== GSTK1 (Glutathione S-transferase kappa) in Macaca mulatta ==

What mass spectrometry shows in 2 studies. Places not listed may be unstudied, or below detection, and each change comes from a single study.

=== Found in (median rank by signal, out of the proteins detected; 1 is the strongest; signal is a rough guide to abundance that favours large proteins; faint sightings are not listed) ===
kidney; rank 160 of 5900 (1 study)
heart; rank 210 of 3300 (1 study)
liver; rank 430 of 4900 (1 study)
adrenal gland; rank 530 of 7100 (1 study)
duodenum; rank 580 of 5900 (1 study)
thyroid gland; rank 680 of 5000 (1 study)
fallopian tube; rank 780 of 6400 (1 study)
stomach; rank 820 of 6600 (1 study)
cecum; rank 1000 of 6500 (1 study)
pancreas; rank 920 of 5300 (1 study)
primary visual cortex; rank 440 of 1200 (1 study)
spleen; rank 1000 of 6400 (1 study)
facial skin; rank 830 of 3400 (1 study)
thymus; rank 1200 of 6800 (1 study)
skeletal muscle; rank 650 of 2000 (1 study)
pituitary gland; rank 1400 of 7200 (1 study)
hypothalamus; rank 1300 of 6100 (1 study)
femoral artery; rank 1100 of 3500 (1 study)
femoral vein; rank 1100 of 3300 (1 study)
skin of back; rank 1400 of 5300 (1 study)
entorhinal cortex; rank 680 of 1300 (1 study)
lung; rank 1600 of 6200 (1 study)
superior temporal gyrus; rank 1700 of 6000 (1 study)
ovary; rank 1500 of 4400 (1 study)
ileocecum; rank 1700 of 5300 (1 study)
frontal pole; rank 1800 of 6000 (1 study)
carotid artery; rank 1600 of 4500 (1 study)
aortic arch; rank 1700 of 4800 (1 study)
hippocampus; rank 2000 of 5800 (1 study)
supramarginal gyrus; rank 2200 of 6200 (1 study)
uterus; rank 2100 of 4800 (1 study)